TG 22:1_30:3

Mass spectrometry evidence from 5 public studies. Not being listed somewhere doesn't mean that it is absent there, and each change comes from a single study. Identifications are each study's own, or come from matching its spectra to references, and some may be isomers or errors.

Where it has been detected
  blood plasma (Homo sapiens); 3 studies
  blood serum (Homo sapiens); 1 study
  white adipose tissue (Myotis lucifugus); 1 study